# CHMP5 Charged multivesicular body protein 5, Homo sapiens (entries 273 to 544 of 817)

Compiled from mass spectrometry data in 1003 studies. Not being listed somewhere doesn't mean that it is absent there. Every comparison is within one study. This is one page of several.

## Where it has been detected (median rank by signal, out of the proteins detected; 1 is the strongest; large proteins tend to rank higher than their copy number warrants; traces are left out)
  A1847 cells — #1800 of 4400 (1 study)
  monocyte-derived macrophages — #2100 of 5700 (7 studies, 1100 to 3800)
  OCI cells — #1500 of 2900 (1 study)
  pancreatic neuroendocrine neoplasm — #2300 of 7000 (1 study)
  ChiPS4 cells — #1700 of 3900 (1 study)
  low-grade serous ovarian carcinoma cell lines — #2000 of 5500 (1 study)
  OECM-1 cells — #2300 of 6700 (1 study)
  293T cells — #2000 of 5400 (2 studies)
  HMC3 cells — #2500 of 8100 (2 studies, 2300 to 2700)
  OVCAR-3 cells — #2600 of 8700 (2 studies, 1600 to 3500)
  skin fibroblasts — #1800 of 4300 (6 studies, 1300 to 3700)
  hippocampus — #1800 of 4200 (3 studies, 1300 to 2300)
  SK-N-SH cells (Homo sapiens with Japanese encephalitis virus) — #1600 of 3200 (1 study)
  AsPC-1 cells — #2000 of 5300 (2 studies, 1500 to 2500)
  Ewing sarcoma xenograft tumors (Homo sapiens with Mus musculus) — #2100 of 5600 (1 study)
  intermediate monocytes — #1800 of 4100 (1 study)
  cervical squamous cell carcinoma cells — #2200 of 6300 (1 study)
  OVCAR-8 cells — #2200 of 6300 (2 studies, 1200 to 3200)
  C1R cells — #1300 of 2200 (1 study)
  lung — #2000 of 5300 (6 studies, 1700 to 3800)
  Caki-2 cells — #1600 of 3300 (1 study)
  H226 cells — #1600 of 3100 (1 study)
  pancreatic duct-like organoids — #2000 of 5200 (2 studies, 1500 to 2500)
  colon — #2100 of 5600 (2 studies, 2000 to 2200)
  kidney organoids — #1700 of 3800 (2 studies, 830 to 2700)
  cortical organoids — #2000 of 4900 (2 studies, 1600 to 2300)
  QH cells — #1700 of 3500 (1 study)
  breast cell lines — #1400 of 2300 (1 study)
  HepaRG cells — #1300 of 2000 (1 study)
  skeletal muscle myotubes — #1700 of 3400 (2 studies, 1600 to 1800)
  SK-N-SH cells (Homo sapiens with West Nile virus) — #1600 of 3200 (1 study)
  MOLT-4 cells — #2100 of 5600 (2 studies)
  right atrium — #2100 of 5200 (2 studies, 2000 to 2100)
  frontal cortex — #1800 of 3900 (4 studies, 1300 to 2100)
  HGEK-16 gingival keratinocytes (Homo sapiens with Aggregatibacter aphrophilus with Aggregatibacter actinomycetemcomitans) — #1600 of 3300 (1 study)
  SW48 cells — #1700 of 3400 (1 study)
  HFE cells — #1200 of 1700 (1 study)
  SUP-T1 cells — #1500 of 2700 (2 studies, 1300 to 1600)
  ECRF24 cells — #1700 of 3300 (1 study)
  granulosa cells — #2200 of 5700 (1 study)
  T cells — #1800 of 3900 (4 studies, 1300 to 2100)
  Hep3B2.1-7 cells — #2300 of 6600 (1 study)
  A-498 cells — #2100 of 5300 (2 studies, 1600 to 2600)
  iPSC-derived cardiomyocyte differentiation culture — #1900 of 4400 (1 study)
  peripheral blood mononuclear cells — #2300 of 6500 (2 studies, 2300 to 2400)
  Calu-3 cells — #2500 of 7400 (2 studies, 2100 to 2900)
  umbilical vein endothelial cells — #1900 of 4100 (4 studies, 1400 to 2800)
  bone marrow reticulocytes — #1200 of 1700 (1 study)
  A549 cells (Homo sapiens with Severe acute respiratory syndrome coronavirus 2) — #1800 of 4100 (4 studies, 1800 to 2800)
  organotypic epidermis — #2400 of 6700 (1 study)
  meibomian gland carcinoma cells — #1800 of 3800 (1 study)
  glioma stem cells — #2400 of 7000 (3 studies, 730 to 4100)
  coronary artery endothelial cells — #2000 of 4700 (3 studies, 1400 to 2800)
  CD4+CCR6+ T cells — #2100 of 5000 (1 study)
  LS174T cells — #1700 of 3500 (1 study)
  LGG275 astrocytoma cells — #2100 of 5300 (1 study)
  Calu-3 cells (Homo sapiens with Severe acute respiratory syndrome coronavirus 2) — #2500 of 7400 (4 studies, 2100 to 2900)
  NB1 cells — #2700 of 8300 (2 studies, 2600 to 2800)
  pericytes — #2400 of 6500 (1 study)
  blood neutrophils — #1900 of 4100 (5 studies, 1400 to 3200)
  Tig120 fibroblasts — #1700 of 3500 (1 study)
  tonsil — #2100 of 5000 (1 study)
  2-cell embryo — #2300 of 6100 (1 study)
  cardiac fibroblasts — #1900 of 3900 (1 study)
  breast tumor — #2100 of 4900 (3 studies, 2000 to 3100)
  high-grade glioma — #2000 of 4600 (1 study)
  spleen — #1700 of 3200 (1 study)
  KM12L4a cells — #2200 of 5600 (1 study)
  A431/CCKBR cells — #1800 of 3500 (1 study)
  Hs 766T cells — #1500 of 2400 (2 studies, 1400 to 1500)
  SK-N-SH cells — #1700 of 3300 (1 study)
  Merkel cell carcinoma xenograft tumor (Homo sapiens with Mus musculus) — #3100 of 11000 (1 study)
  PL45 cells — #1500 of 2500 (1 study)
  A549 cells (Homo sapiens with Simian adenovirus Y25 with Severe acute respiratory syndrome coronavirus 2) — #2400 of 6400 (1 study)
  melanoma — #2600 of 7300 (3 studies, 2100 to 3300)
  OCI-Ly1 cells — #2700 of 7900 (1 study)
  PC-3 and PC-3M cells — #1500 of 2600 (1 study)
  cholangiocytes — #2600 of 7500 (1 study)
  amniotic fluid cells — #1400 of 2200 (2 studies, 1100 to 1800)
  BT-474 cells — #2400 of 6100 (3 studies, 2100 to 3500)
  JSQ-3 cells — #1700 of 3300 (1 study)
  Huh7 cells — #2600 of 7500 (8 studies, middle half 1200 to 3000)
  keratinocytes — #1900 of 4000 (5 studies, 580 to 2800)
  KMS-34 cells — #2100 of 4700 (1 study)
  uterine fluid — #1500 of 2400 (1 study)
  T47D cells — #2100 of 4800 (5 studies, 650 to 3000)
  RC-K8 cells — #2700 of 7800 (1 study)
  tumor interstitial fluid — #1400 of 2200 (1 study)
  Kasumi-1 cells — #2000 of 4300 (2 studies, 1700 to 2400)
  hepatocytes — #2000 of 4100 (5 studies, 1600 to 2900)
  CD4+ CAR-T cells — #2200 of 5100 (1 study)
  skin — #2100 of 4500 (2 studies, 1800 to 2300)
  LNCaP cells — #2500 of 6400 (4 studies, 850 to 4100)
  T24 cells — #2300 of 5700 (3 studies, 400 to 2700)
  PNT1A cells — #2200 of 5300 (1 study)
  OE19 cells — #1800 of 3200 (1 study)
  podocytes — #1600 of 2700 (2 studies)
  kidney tubulointerstitium — #2600 of 6800 (1 study)
  H1792 cells — #1700 of 2900 (1 study)
  thymus — #1700 of 3100 (1 study)
  HPAF-II cells — #1900 of 3800 (2 studies, 1800 to 2000)
  prostate — #2100 of 4700 (2 studies, 1100 to 3200)
  left ventricle — #2300 of 5600 (4 studies, 1600 to 2800)
  cultured breast cell line — #2600 of 6900 (1 study)
  teratoma — #1800 of 3400 (1 study)
  HSB-2 cells — #1800 of 3300 (1 study)
  MM.1S cells — #2500 of 6400 (6 studies, 1200 to 4400)
  THP-1 cells — #2300 of 5500 (14 studies, middle half 1200 to 3100)
  AML blasts — #2200 of 5000 (1 study)
  dermal lymphatic endothelial cells — #2100 of 4600 (1 study)
  HGEK-16 gingival keratinocytes (Homo sapiens with Aggregatibacter aphrophilus) — #1800 of 3300 (1 study)
  naive pluripotent stem cells — #2100 of 4300 (1 study)
  Huh7 cells (Homo sapiens with Severe acute respiratory syndrome coronavirus 2) — #2400 of 5900 (2 studies, 2300 to 2600)
  white matter — #1900 of 3600 (3 studies, 1400 to 2900)
  ACHN cells — #1900 of 3400 (1 study)
  BT-20 cells — #2500 of 6000 (2 studies, 1900 to 3100)
  HepG2 cells — #2600 of 6700 (17 studies, middle half 1800 to 3400)
  AML cells — #2400 of 5800 (2 studies, 1100 to 3800)
  T-REx-293 cells — #2700 of 7100 (2 studies, 1900 to 3500)
  left atrium — #2300 of 5300 (1 study)
  SQ20B cells — #1800 of 3200 (1 study)
  HFFF-TERT fibroblasts (Homo sapiens with human cytomegalovirus) — #2400 of 5800 (1 study)
  A549 cells (Homo sapiens with Human adenovirus C serotype 5) — #2400 of 5600 (1 study)
  DKFZ-BT40 cells — #2400 of 5600 (1 study)
  kidney — #2100 of 4200 (2 studies, 750 to 3500)
  TT cells — #2900 of 8100 (1 study)
  lung tumor — #2400 of 5700 (4 studies, 2300 to 3000)
  U-87 MG cells — #2800 of 7400 (3 studies, 1200 to 3900)
  U937 cells — #2400 of 5400 (4 studies, 1800 to 3400)
  H4 neuroglioma cells — #1900 of 3500 (1 study)
  Caki-1 cells — #1900 of 3400 (1 study)
  adipocytes — #1800 of 3000 (1 study)
  SUIT-2 cells — #1600 of 2300 (2 studies, 1400 to 1700)
  coronary artery smooth muscle cells — #2000 of 3600 (2 studies, 1800 to 2100)
  ABC-1 cells — #1900 of 3300 (1 study)
  brainstem organoids — #1800 of 3000 (1 study)
  WaGa cells (Homo sapiens with Merkel cell polyomavirus) — #2100 of 4200 (1 study)
  Expi293F cells — #1900 of 3400 (1 study)
  brain microvascular endothelial cells — #2300 of 4900 (3 studies, 1600 to 2800)
  CD3+ T cells — #1800 of 3100 (1 study)
  BxPC-3 cells — #1600 of 2400 (1 study)
  RPMI-8226 cells — #2600 of 6200 (2 studies, 2000 to 3200)
  cardiac microtissue — #1900 of 3300 (1 study)
  PeTa cells — #2000 of 3700 (1 study)
  conventional CD4+ T cells — #1800 of 3000 (1 study)
  KYSE-270 cells — #3000 of 8300 (1 study)
  iPSC-derived astrocytes — #2800 of 6900 (3 studies, 2500 to 4000)
  iPSC-derived retinal pigment epithelium — #2900 of 7600 (1 study)
  IMR-32 cells — #1900 of 3200 (1 study)
  NALM-6 cells — #3000 of 8100 (1 study)
  Panc 10.05 cells — #2500 of 5500 (1 study)
  LS180 cells — #3500 of 11000 (1 study)
  EGI-1 cells — #2600 of 5800 (1 study)
  A673 cells — #2600 of 5900 (2 studies, 1300 to 3900)
  adipose-derived stem cells — #1900 of 3100 (1 study)
  Huh-7 Lunet cells — #1800 of 2700 (1 study)
  HaCaT cells — #2800 of 7100 (4 studies, 2600 to 3600)
  Huh7 cells (Homo sapiens with SARS coronavirus) — #2700 of 6500 (1 study)
  glioblastoma primary cells — #1900 of 3200 (1 study)
  SK-N-SH cells (Homo sapiens with Severe acute respiratory syndrome coronavirus 2) — #2300 of 4600 (1 study)
  NCI-H23 cells — #2500 of 5400 (2 studies, 1500 to 3500)
  HGEK-16 gingival keratinocytes (Homo sapiens with Aggregatibacter actinomycetemcomitans) — #2000 of 3300 (1 study)
  AMO-1 cells — #2500 of 5300 (1 study)
  colon mucosa — #2000 of 3300 (3 studies, 1700 to 3100)
  SEM cells — #3100 of 8100 (1 study)
  brain — #2300 of 4500 (2 studies, 1200 to 3400)
  A549-ACE2 cells (Homo sapiens with Severe acute respiratory syndrome coronavirus 2) — #2600 of 5700 (3 studies, 1800 to 3000)
  OV81.2 cells — #2900 of 7200 (1 study)
  AC16 cells (Homo sapiens with Severe acute respiratory syndrome coronavirus 2) — #2300 of 4400 (1 study)
  primary hepatocytes — #2500 of 5400 (2 studies, 2500 to 2600)
  NT2-D1 cells — #2400 of 4800 (1 study)
  Capan-2 cells — #2400 of 4900 (1 study)
  colon goblet cells — #2800 of 6800 (1 study)
  SU.86.86 cells — #3100 of 7900 (1 study)
  CD34+ bone marrow cells — #2200 of 4100 (1 study)
  premotor cortex — #2100 of 3700 (1 study)
  SW480 cells — #2900 of 7200 (6 studies, 1700 to 4000)
  143B cells — #2300 of 4500 (1 study)
  kidney cortex — #2400 of 4600 (2 studies, 1500 to 3200)
  iPSC-derived neural cells — #3200 of 8300 (1 study)
  regulatory T cells — #1900 of 3100 (1 study)
  1BR3-hTERT cells — #3000 of 7400 (1 study)
  fibroblasts (Homo sapiens with Murine respirovirus) — #3000 of 7300 (1 study)
  SGBS preadipocytes — #1800 of 2600 (1 study)
  CCRF-CEM cells — #2100 of 3600 (1 study)
  iPSC-derived microglia — #2300 of 4300 (2 studies, 1200 to 3400)
  MCF10A cells — #2400 of 4900 (8 studies, middle half 1800 to 3600)
  MOLT-16 cells — #2000 of 3400 (1 study)
  Ramos cells — #2800 of 6600 (3 studies, 1300 to 3000)
  hepatocyte spheroids — #2100 of 3400 (2 studies, 2000 to 2100)
  stem cell-derived cardiomyocyte aggregates — #2200 of 4000 (1 study)
  pancreatic cancer cell lines — #2100 of 3500 (1 study)
  OE33 cells — #2400 of 4600 (2 studies, 1400 to 3300)
  fibroblasts — #2900 of 6800 (5 studies, 2000 to 5300)
  fibroblasts (Homo sapiens with human cytomegalovirus) — #2900 of 6600 (1 study)
  middle temporal gyrus — #2000 of 3200 (1 study)
  diffuse intrinsic pontine glioma cells — #2000 of 3300 (1 study)
  cancer cell lines — #2900 of 6600 (1 study)
  neuroblastoma cells — #2200 of 3800 (1 study)
  N/TERT keratinocytes — #2400 of 4700 (1 study)
  colon organoids — #2600 of 5400 (2 studies, 2300 to 2900)
  GP2d cells — #2800 of 6200 (1 study)
  ovarian carcinoma — #2400 of 4400 (1 study)
  Caco-2 cells (Homo sapiens with Severe acute respiratory syndrome coronavirus 2) — #2500 of 5100 (4 studies, 1600 to 3000)
  paraganglioma — #2100 of 3500 (1 study)
  HGEK-16 gingival keratinocytes — #2000 of 3100 (1 study)
  SK-N-BE(2) cells (Homo sapiens with Human alphaherpesvirus 3) — #2700 of 5600 (1 study)
  A549-ACE2 cells — #2700 of 5700 (3 studies, 1900 to 2700)
  RERF-LC-KJ cells — #2100 of 3300 (1 study)
  PEER cells — #2100 of 3400 (1 study)
  HPAC cells — #2800 of 6100 (1 study)
  HD-MB03 cells — #2400 of 4300 (2 studies, 2300 to 2400)
  KARPAS-45 cells — #2100 of 3400 (1 study)
  U1 cells (Homo sapiens with Human immunodeficiency virus 1) — #2900 of 6400 (1 study)
  medulla oblongata — #2000 of 2900 (1 study)
  iPS cells — #2400 of 4300 (3 studies, 2100 to 2400)
  2102Ep cells — #2100 of 3200 (1 study)
  liver — #2500 of 4900 (7 studies, 1200 to 2900)
  endothelial cells — #2400 of 4300 (1 study)
  sensorimotor cortex — #2100 of 3200 (1 study)
  ovarian tumor — #3100 of 7300 (3 studies, 1500 to 3900)
  LNCaP AI cells — #3000 of 6700 (1 study)
  SUM159PT cells — #2700 of 5400 (4 studies, 700 to 3000)
  stratum corneum — #2200 of 3500 (1 study)
  DKFZ-BT66 cells — #2800 of 5700 (1 study)
  lung microvascular endothelial cells — #2500 of 4600 (1 study)
  MIA PaCa-2 cells — #2900 of 6100 (9 studies, middle half 2300 to 3000)
  3D bone model — #2100 of 3300 (1 study)
  EA.hy926 cells — #3300 of 7900 (2 studies, 1500 to 5100)
  heart — #2400 of 4200 (1 study)
  OCI-AML3 cells — #2400 of 4300 (3 studies, 1800 to 3800)
  kidney tubular epithelial cells — #3600 of 9200 (1 study)
  C-28/I2 cells — #2300 of 3800 (1 study)
  H9 embryonic stem cells — #2500 of 4600 (1 study)
  internal thoracic artery endothelial cells — #2100 of 3000 (1 study)
  peripheral blood AML blasts — #2800 of 5500 (1 study)
  temporal lobe — #2300 of 3800 (1 study)
  QBI-293 cells — #3100 of 7000 (1 study)
  WM239A cells — #3200 of 7200 (1 study)
  THP-1 macrophages (Homo sapiens with Vaccinia virus) — #3200 of 7200 (1 study)
  HaCaT cells (Homo sapiens with Human alphaherpesvirus 1) — #2900 of 5800 (1 study)
  differentiated neural progenitor cells — #2900 of 5900 (1 study)
  acute myeloid leukemia cells — #2500 of 4300 (1 study)
  ALL-SIL cells — #2200 of 3300 (1 study)
  GAMG cells — #3200 of 7000 (2 studies)
  OMM2.5 cells — #2200 of 3400 (1 study)
  memory T cells — #2800 of 5500 (1 study)
  neural stem cells — #3500 of 8400 (2 studies, 3400 to 3600)
  SNU-C5 cells (Homo sapiens with Escherichia coli) — #3700 of 9100 (1 study)
  ileum — #2300 of 3500 (1 study)
  sperm — #2600 of 4500 (4 studies, 1100 to 4100)
  SNU-C5 cells — #3400 of 8000 (1 study)
  A549-ACE2 cells (Homo sapiens with Severe acute respiratory syndrome-related coronavirus) — #2900 of 5700 (1 study)
  OCI-AML2 cells — #2800 of 5200 (2 studies, 2500 to 3100)
  bone marrow stromal stem cells — #2400 of 3700 (1 study)
  HL-60 cells — #2800 of 5400 (3 studies, 1300 to 3500)
  bone marrow plasma cells — #2600 of 4400 (2 studies, 1800 to 3400)
  KBM-7 cells — #3400 of 7500 (1 study)
  induced regulatory T cells — #2300 of 3500 (1 study)
  DU145 cells — #3100 of 6200 (2 studies, 2100 to 4100)
  SaOS-2 cells — #2900 of 5400 (2 studies, 2600 to 3200)
  HFF-1 cells — #2900 of 5400 (3 studies, 2300 to 3400)
  induced neurons — #3300 of 6700 (4 studies, 1600 to 5000)
  HLE-B3 cells — #2700 of 4600 (1 study)
  oral squamous cell carcinoma — #2700 of 4600 (1 study)
  testis — #3000 of 5700 (1 study)
  P12-ICHIKAWA cells — #2300 of 3300 (1 study)
  breast — #3300 of 6600 (2 studies, 2100 to 4400)
  mesangial cells — #3400 of 6800 (1 study)
  RPTEC/TERT1 cells — #2600 of 4000 (1 study)
  LM2 cells — #3500 of 7400 (1 study)
  ovarian clear cell carcinoma cells — #3200 of 6100 (1 study)